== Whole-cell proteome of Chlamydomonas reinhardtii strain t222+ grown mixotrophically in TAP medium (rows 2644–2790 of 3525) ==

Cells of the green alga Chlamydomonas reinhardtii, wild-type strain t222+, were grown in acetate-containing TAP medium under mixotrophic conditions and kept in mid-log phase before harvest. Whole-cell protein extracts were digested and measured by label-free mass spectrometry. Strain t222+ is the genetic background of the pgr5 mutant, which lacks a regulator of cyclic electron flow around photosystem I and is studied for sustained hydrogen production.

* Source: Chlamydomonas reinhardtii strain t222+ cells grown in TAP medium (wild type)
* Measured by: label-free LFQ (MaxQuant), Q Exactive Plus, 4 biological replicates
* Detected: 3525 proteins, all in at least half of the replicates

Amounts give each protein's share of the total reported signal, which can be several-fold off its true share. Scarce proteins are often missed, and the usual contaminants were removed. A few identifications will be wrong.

rank	gene	name	abundance (ppm)	detected_in
2644	CHLRE_14g618950v5	//unknown protein//	11	4/4
2645	CSR3	Carbohydrate sulfotransferase-related 3___(1 of 3) K08106 - N-acetylgalactosamine 4-sulfate 6-O-sulfotransferase (CHST15)	11	4/4
2646	CHLRE_10g445750v5	//unknown protein//	11	4/4
2647	PF6	Flagellar central pair-associated protein___(1 of 1) K19090 - CRISPR-associated protein Cas5t (cas5t)	11	4/4
2648	NSG1	Nitrogen-starvation/gametogenesis expressed protein	11	4/4
2649	CHLRE_17g724850v5	(1 of 1) K14848 - ribosome assembly protein RRB1 (RRB1, GRWD1)	11	4/4
2650	CHLRE_12g545300v5	(1 of 5) PF01417 - ENTH domain (ENTH)	11	3/4
2651	CHLRE_07g333150v5	//unknown protein//	11	4/4
2652	CHLRE_03g159950v5	(1 of 1) K14788 - ribosome biogenesis protein ENP2 (NOL10, ENP2)	11	4/4
2653	CHLRE_01g053250v5	(1 of 2) KOG1513 - Nuclear helicase MOP-3/SNO (DEAD-box superfamily)	11	3/4
2654	CHLRE_16g650700v5	//unknown protein//	11	4/4
2655	CHLRE_13g582201v5	(1 of 1) PTHR13622:SF8 - THIAMIN PYROPHOSPHOKINASE 1	11	4/4
2656	CHLRE_14g615800v5	(1 of 4) PTHR31563:SF1 - ION CHANNEL POLLUX-RELATED	11	4/4
2657	FDH1		11	3/4
2658	CHLRE_07g326400v5	(1 of 1) PTHR21236//PTHR21236:SF1 - GOLGI MEMBRANE PROTEIN YIP1 // PROTEIN YIPF6	11	3/4
2659	CHLRE_16g673953v5	peptidylprolyl isomerase	11	4/4
2660	CHLRE_07g351700v5	(1 of 1) PTHR19315//PTHR19315:SF9 - FAMILY NOT NAMED // ER MEMBRANE PROTEIN COMPLEX SUBUNIT 4	11	4/4
2661	RAT1	Chloroplast tscA maturation factor___(1 of 1) PTHR14360//PTHR14360:SF1 - UNCHARACTERIZED // PROTEIN FMP32, MITOCHONDRIAL	11	3/4
2662	CHLRE_01g068377v5	(1 of 1) K14771 - U3 small nucleolar RNA-associated protein 19 (NOC4, UTP19)	11	4/4
2663	COQ5A	Ubiquinone/menaquinone biosynthesis methyltransferase___(1 of 1) K06127 - 2-methoxy-6-polyprenyl-1,4-benzoquinol methylase (COQ5)	11	4/4
2664	CHLRE_16g668350v5	(1 of 1) PF07889 - Protein of unknown function (DUF1664) (DUF1664)	11	4/4
2665	ACLA1	ATP citrate lyase, subunit A___(1 of 2) 2.3.3.8 - ATP citrate synthase / Citric cleavage enzyme	11	4/4
2666	CHLRE_16g685500v5	Galactose oxidase	11	3/4
2667	MCP10	Mitochondrial substrate carrier protein___(1 of 1) PTHR24089//PTHR24089:SF325 - FAMILY NOT NAMED // MITOCHONDRIAL ADENINE NUCLEOTIDE TRANSPORTER ADNT1	11	4/4
2668	CHLRE_03g199983v5	(1 of 1) PTHR11668//PTHR11668:SF257 - SERINE/THREONINE PROTEIN PHOSPHATASE // SUBFAMILY NOT NAMED	11	4/4
2669	CHLRE_17g707500v5	(1 of 2) PTHR10903:SF47 - TRANSLOCASE OF CHLOROPLAST 120, CHLOROPLASTIC-RELATED	11	4/4
2670	CHLRE_01g044400v5	//unknown protein//	11	4/4
2671	CHLRE_08g372500v5	(1 of 1) K11373 - elongator complex protein 1 (ELP1, IKI3, IKBKAP)	11	4/4
2672	CHLRE_12g533100v5	(1 of 2) PF07452 - CHRD domain (CHRD)	11	4/4
2673	CHLRE_01g043450v5	//unknown protein//	11	4/4
2674	FAP21	Coiled-Coil Flagellar Associated Protein 21___(1 of 1) PTHR24343//PTHR24343:SF158 - SERINE/THREONINE KINASE // SUBFAMILY NOT NAMED	11	4/4
2675	CHLRE_12g487450v5	(1 of 1) PF08910 - Aida N-terminus (Aida_N)	11	4/4
2676	CHLRE_17g701050v5	(1 of 1) PTHR13100:SF10 - CELL GROWTH-REGULATING NUCLEOLAR PROTEIN	11	4/4
2677	CHLRE_17g731350v5	Short-chain dehydrogenase/reductase___(1 of 1) 1.1.1.197 - 15-hydroxyprostaglandin dehydrogenase (NADP(+))	11	4/4
2678	ETF2	Electron transfer flavoprotein beta subunit___(1 of 1) K03521 - electron transfer flavoprotein beta subunit (fixA, etfB)	11	3/4
2679	PHC59	Pherophorin-chlamydomonas homolog 59___(1 of 70) PF12499 - Pherophorin (DUF3707)	11	4/4
2680	UBC13	E2 Ubiquitin conjugating enzyme___(1 of 1) K04649 - ubiquitin-conjugating enzyme (huntingtin interacting protein 2) (HIP2, UBC1)	11	3/4
2681	UTP1	Nucleolar protein, component of the U3 processome___(1 of 1) K14558 - periodic tryptophan protein 2 (PWP2, UTP1)	11	4/4
2682	CHLRE_13g577450v5	Glycerol-3-phosphate acyltransferase___(1 of 1) 1.1.5.3 - Glycerol-3-phosphate dehydrogenase / sn-glycerol-3-phosphate dehydrogenase	11	4/4
2683	CHLRE_14g609030v5	(1 of 1) PTHR23088:SF27 - NITRILASE HOMOLOG 1	11	4/4
2684	CHLRE_05g235550v5	(1 of 546) 2.7.11.1 - Non-specific serine/threonine protein kinase / Threonine-specific protein kinase	11	4/4
2685	FAP402	Flagellar Associated Protein Kinase 402___(1 of 104) 2.7.11.25 - Mitogen-activated protein kinase kinase kinase / MLTK	11	4/4
2686	COG7	Component of oligomeric golgi complex___(1 of 1) PTHR21443 - CONSERVED OLIGOMERIC GOLGI COMPLEX COMPONENT 7	11	4/4
2687	CHLRE_01g054700v5	//unknown protein//	11	4/4
2688	CHLRE_07g348500v5	//unknown protein//	11	4/4
2689	CPL24	Conserved in the Plant Lineage___(1 of 1) PTHR14241:SF10 - VON WILLEBRAND FACTOR A DOMAIN-CONTAINING PROTEIN DDB_G0292188	11	4/4
2690	CHLRE_03g167051v5	(1 of 1) K08681 - 5-phosphate synthase pdxT subunit (pdxT, pdx2)	11	4/4
2691	CHLRE_05g231000v5	//unknown protein//	11	4/4
2692	CHLRE_03g173000v5	//unknown protein//	11	4/4
2693	CHLRE_07g338250v5	(1 of 4) PF04073 - Aminoacyl-tRNA editing domain (tRNA_edit)	11	3/4
2694	HEL56	DEAD box ATP-dependent RNA helicase___(1 of 1) K14810 - ATP-dependent RNA helicase DDX56/DBP9	11	4/4
2695	SNF7	Subunit of the ESCRT-III complex, SNF homolog___(1 of 1) K12194 - charged multivesicular body protein 4 (CHMP4, SNF7, VPS32)	11	4/4
2696	CHLRE_16g680450v5	//unknown protein//	10	4/4
2697	GOX6	Glyoxal oxidase 6___(1 of 6) 1.1.3.9 - Galactose oxidase / Beta-galactose oxidase	10	3/4
2698	CHLRE_02g095500v5	//unknown protein//	10	4/4
2699	PCD1	Polyketide cyclase/dehydrase___(1 of 4) PF03364 - Polyketide cyclase / dehydrase and lipid transport (Polyketide_cyc)	10	3/4
2700	CHLRE_02g095082v5	(1 of 4) PTHR11875 - TESTIS-SPECIFIC Y-ENCODED PROTEIN	10	4/4
2701	CHLRE_06g276700v5	(1 of 1) 3.5.1.116 - Ureidoglycolate amidohydrolase / Ureidoglycolate hydrolase	10	3/4
2702	DIC1	Flagellar outer dynein arm intermediate chain 1___(1 of 1) K10409 - dynein intermediate chain 1, axonemal (DNAI1)	10	4/4
2703	CHLRE_09g395880v5	//unknown protein//	10	3/4
2704	CHLRE_12g543100v5	(1 of 1) K03256 - tRNA (adenine-N(1)-)-methyltransferase non-catalytic subunit (TRM6, GCD10)	10	4/4
2705	AOF8	Flavin-containing amine oxidase___(1 of 2) 1.3.5.5 - 15-cis-phytoene desaturase / Plant-type phytoene desaturase	10	4/4
2706	CHLRE_12g544752v5	(1 of 19) PTHR22904 - TPR REPEAT CONTAINING PROTEIN	10	4/4
2707	CHLRE_06g254800v5	Pre-mRNA splicing factor___(1 of 1) K12831 - splicing factor 3B subunit 4 (SF3B4, SAP49)	10	2/4
2708	Cre08.g358538.t1.1	(1 of 1) K06443 - lycopene beta-cyclase (lcyB, crtL1, crtY)	10	4/4
2709	CHLRE_16g662750v5	(1 of 6) PTHR10681//PTHR10681:SF118 - THIOREDOXIN PEROXIDASE // SUBFAMILY NOT NAMED	10	4/4
2710	MIN1	Mini-eyespot protein___(1 of 32) PF00168 - C2 domain (C2)	10	4/4
2711	CGL73	expressed protein Conserved in the Green Lineage___(1 of 2) PF11833 - Protein of unknown function (DUF3353) (DUF3353)	10	4/4
2712	SNR7	Regulatory R-SNARE protein, Tomsyn/Sro family (R.Reg)___(1 of 1) PTHR10241 - LETHAL 2 GIANT LARVAE PROTEIN	10	4/4
2713	CHLRE_01g016556v5	(1 of 1) K03115 - casein kinase II subunit beta (CSNK2B)	10	4/4
2714	PGP2	Phosphoglycolate phosphatase___(1 of 3) 3.1.3.18 - Phosphoglycolate phosphatase	10	4/4
2715	CSL	Chlamydomonas SHOC2/SUR8-like LRR___(1 of 1) PTHR23155//PTHR23155:SF444 - LEUCINE-RICH REPEAT-CONTAINING PROTEIN // SUBFAMILY NOT NAMED	10	4/4
2716	CHLRE_10g450879v5	(1 of 1) K14859 - ribosome biogenesis protein SSF1/2 (SSF1_2)	10	4/4
2717	CHLRE_02g113250v5	(1 of 1) KOG2444 - WD40 repeat protein	10	4/4
2718	CHLRE_02g142246v5	//unknown protein//	10	3/4
2719	ERM3	ERD4-related membrane protein___(1 of 1) 1.7.2.1	10	4/4
2720	CHLRE_01g035000v5	(1 of 1) K14791 - periodic tryptophan protein 1 (PWP1)	10	4/4
2721	RSP12	Radial spoke protein 12___(1 of 1) PTHR11071//PTHR11071:SF193 - PEPTIDYL-PROLYL CIS-TRANS ISOMERASE // PEPTIDYL-PROLYL CIS-TRANS ISOMERASE-LIKE 6	10	3/4
2722	MRPL21	Mitochondrial ribosomal protein L21___(1 of 1) K02888 - large subunit ribosomal protein L21 (RP-L21, MRPL21, rplU)	10	4/4
2723	ATG8	Autophagy-related protein___(1 of 1) K08341 - GABA(A) receptor-associated protein (GABARAP, ATG8, LC3)	10	4/4
2724	HEL38	DEAD box ATP-dependent RNA helicase___(1 of 1) K13116 - ATP-dependent RNA helicase DDX41	10	4/4
2725	CHLRE_09g408550v5	(1 of 1) K10684 - ubiquitin-like 1-activating enzyme E1 A (UBLE1A, SAE1)	10	4/4
2726	CHLRE_06g273550v5	//unknown protein//	10	4/4
2727	CHLRE_16g690767v5	(1 of 2) PF02737 - 3-hydroxyacyl-CoA dehydrogenase, NAD binding domain (3HCDH_N)	10	4/4
2728	FAP5	Flagellar Associated Protein 5___(1 of 2) PTHR19959//PTHR19959:SF147 - KINESIN LIGHT CHAIN // SUBFAMILY NOT NAMED	10	4/4
2729	FAP161	Flagellar Associated Protein 161	10	4/4
2730	CHLRE_09g400367v5	RNA terminal 3 phosphate cyclase___(1 of 1) K11108 - RNA 3-terminal phosphate cyclase-like protein (RCL1)	10	3/4
2731	CHLRE_01g018200v5	Putative Acyl-CoA N-acyltransferase___(1 of 1) PTHR24098:SF5 - ACYL-COA N-ACYLTRANSFERASE WITH RING/FYVE/PHD-TYPE ZINC FINGER DOMAIN-CONTAINING PROTEIN	10	4/4
2732	CHLRE_08g364100v5	(1 of 1) PF13449 - Esterase-like activity of phytase (Phytase-like)	10	4/4
2733	CGL27	Conserved in the Green Lineage	10	4/4
2734	HDA1	Histone deacetylase___(1 of 2) 3.5.1.4 - Amidase / Acylase	10	4/4
2735	CHLRE_17g730250v5	Proteasome-interacting thioredoxin___(1 of 1) PTHR12175//PTHR12175:SF2 - AD039 HT014 THIOREDOXIN FAMILY TRP26 // SUBFAMILY NOT NAMED	10	3/4
2736	FAP291	Flagellar Associated Protein 291	10	3/4
2737	CHLRE_01g056331v5	(1 of 1) K03152 - 4-methyl-5(b-hydroxyethyl)-thiazole monophosphate biosynthesis (thiJ)	10	4/4
2738	CHLRE_12g484500v5	(1 of 1) PTHR24193//PTHR24193:SF83 - ANKYRIN REPEAT PROTEIN // ANKYRIN REPEAT-CONTAINING PROTEIN	10	4/4
2739	CHLRE_02g108100v5	Peptidase M28 domain-containing protein	10	4/4
2740	CHLRE_02g078650v5	(1 of 1) PTHR11014//PTHR11014:SF72 - PEPTIDASE M20 FAMILY MEMBER // SUBFAMILY NOT NAMED	10	4/4
2741	CHLRE_01g057061v5	(1 of 1) PF08167 - rRNA processing/ribosome biogenesis (RIX1)	10	4/4
2742	CHLRE_01g070567v5	(1 of 1) KOG4183 - RNA polymerase I 49 kDa subunit	10	4/4
2743	CHLRE_14g611200v5	Uncharacterized protein	10	3/4
2744	FAP410	Flagellar Associated Protein 410___(1 of 1) PTHR18849 - LEUCINE RICH REPEAT PROTEIN	10	4/4
2745	CPLD44	conserved expressed thylakoid lumenal protein-like___(1 of 3) PF13599	10	4/4
2746	CHLRE_17g730700v5	(1 of 1) 1.1.1.107 - Pyridoxal 4-dehydrogenase	10	4/4
2747	CHLRE_03g145867v5	//unknown protein//	10	3/4
2748	CHLRE_06g278500v5	tRNA (guanine-N1)-methyltransferase___(1 of 2) K15445 - tRNA (guanine9-N1)-methyltransferase	9.9	4/4
2749	AP4E1	Epsilon4-Adaptin___(1 of 1) K12400 - AP-4 complex subunit epsilon-1 (AP4E1)	9.9	4/4
2750	CHLRE_07g331250v5	(1 of 1) PTHR12145:SF11 - SPERMATOGENESIS-ASSOCIATED PROTEIN 20	9.9	4/4
2751	CHLRE_04g212300v5	Phosphoprotein phosphatase 2C-related___(1 of 1) PTHR13832:SF224 - PROTEIN PHOSPHATASE 2C 70	9.9	4/4
2752	CHLRE_03g174200v5	(1 of 55) PF00651 - BTB/POZ domain (BTB)	9.9	4/4
2753	PLAP1	Plastid lipid associated protein___(1 of 16) PF04755 - PAP_fibrillin (PAP_fibrillin)	9.8	4/4
2754	CHLRE_16g689700v5	(1 of 1) 1.1.1.272 - D-2-hydroxyacid dehydrogenase (NADP(+))	9.8	4/4
2755	IFT57	Intraflagellar transport protein 57	9.8	4/4
2756	FAP27	Flagellar Associated Protein 27	9.8	4/4
2757	CHLRE_12g548200v5	(1 of 1) PTHR21004:SF0 - PEROXISOMAL LEADER PEPTIDE-PROCESSING PROTEASE	9.8	3/4
2758	CHLRE_10g444150v5	(1 of 2) PTHR14143 - INTERFERON-INDUCIBLE GTPASE 5	9.8	3/4
2759	CHLRE_02g114850v5	(1 of 1) PTHR22904//PTHR22904:SF169 - TPR REPEAT CONTAINING PROTEIN // RNA POLYMERASE II-ASSOCIATED PROTEIN 3	9.8	4/4
2760	ACK1	Acetate kinase___(1 of 2) 2.7.2.1 - Acetate kinase / AK	9.7	3/4
2761	FRK2	Fructokinase___(1 of 1) 2.7.1.4 - Fructokinase / D-fructokinase	9.7	4/4
2762	CHLRE_16g692400v5	(1 of 1) K11339 - mortality factor 4-like protein 1 (MORF4L1, MRG15, EAF3)	9.7	3/4
2763	BCC3	Acetyl-CoA biotin carboxyl carrier___(1 of 1) K11262 - acetyl-CoA carboxylase / biotin carboxylase (ACAC)	9.7	4/4
2764	RPL44	Large ribosomal subunit protein eL42	9.7	2/4
2765	HSLU1	ATP-dependent subunit of the HslUV protease___(1 of 2) K03667 - ATP-dependent HslUV protease ATP-binding subunit HslU (hslU)	9.7	4/4
2766	CHLRE_01g046652v5	(1 of 3) K01866 - tyrosyl-tRNA synthetase (YARS, tyrS)	9.7	4/4
2767	CHLRE_10g462300v5	(1 of 4) PTHR10555//PTHR10555:SF84 - SORTING NEXIN // SORTING NEXIN-8	9.7	4/4
2768	CHLRE_08g386000v5	Agenet-like domain-containing protein	9.7	3/4
2769	CHLRE_16g672150v5	(1 of 1) K13165 - splicing factor, arginine/serine-rich 12 (SFRS12)	9.6	4/4
2770	CHLRE_04g221350v5	(1 of 1) PTHR13138//PTHR13138:SF3 - PROTEIN LIN1 // CD2 ANTIGEN CYTOPLASMIC TAIL-BINDING PROTEIN 2	9.6	4/4
2771	CHLRE_06g265100v5	(1 of 2) PTHR19211//PTHR19211:SF45 - ATP-BINDING TRANSPORT PROTEIN-RELATED // ATP-BINDING CASSETTE SUB-FAMILY F MEMBER 3	9.6	4/4
2772	DRC4	Dynein regulatory complex subunit 4	9.6	4/4
2773	NCL21	OctotricoPeptide Repeat Protein___(1 of 1) PF07671//PF08373 - Protein of unknown function (DUF1601) (DUF1601) // RAP domain (RAP)	9.6	4/4
2774	CHLRE_12g550750v5	(1 of 1) PTHR12469 - PROTEIN EMI5 HOMOLOG, MITOCHONDRIAL	9.5	3/4
2775	CHLRE_14g625802v5	(1 of 1) K10696 - E3 ubiquitin-protein ligase BRE1	9.5	4/4
2776	CHLRE_12g515600v5	//unknown protein//	9.5	4/4
2777	CHLRE_04g215750v5	(1 of 1) K02180 - cell cycle arrest protein BUB3 (BUB3)	9.5	4/4
2778	CHLRE_07g335700v5	//unknown protein//	9.5	3/4
2779	HEP2	Hsp70 escorting protein 2___(1 of 1) PTHR20922//PTHR20922:SF15 - UNCHARACTERIZED // A_TM021B04.14 PROTEIN	9.5	4/4
2780	SHY1	Cytochrome c oxidase assembly protein, Surfeit 1-like protein___(1 of 1) K14998 - surfeit locus 1 family protein (SURF1, SHY1)	9.5	4/4
2781	SSS2	soluble starch synthase II___(1 of 5) K00703 - starch synthase (E2.4.1.21, glgA)	9.5	4/4
2782	DHC6	Axonemal Dynein Heavy Chain 6___(1 of 4) PTHR10676:SF242 - DYNEIN HEAVY CHAIN 3, AXONEMAL	9.5	4/4
2783	CHLRE_06g285850v5	//unknown protein//	9.5	2/4
2784	CHLRE_06g295500v5	//unknown protein//	9.5	4/4
2785	CHLRE_10g452500v5	NUC153 domain-containing protein	9.5	4/4
2786	CHLRE_09g397400v5	Short-chain dehydrogenase/reductase___(1 of 2) K19329 - WW domain-containing oxidoreductase (WWOX)	9.5	4/4
2787	CHLRE_01g003376v5	(1 of 1) K09522 - DnaJ homolog subfamily C member 2 (DNAJC2)	9.4	4/4
2788	CHLRE_02g113700v5	(1 of 1) PF02151//PF08755 - UvrB/uvrC motif (UVR) // Hemimethylated DNA-binding protein YccV like (YccV-like)	9.4	4/4
2789	CHLRE_06g278202v5	(1 of 1) 3.1.3.25//3.1.3.93 - Inositol-phosphate phosphatase / Myo-inositol-1-phosphatase // L-galactose 1-phosphate phosphatase	9.4	4/4
2790	CHLRE_09g410300v5	(1 of 1) 1.4.3.2 - L-amino-acid oxidase / Ophio-amino-acid oxidase	9.4	4/4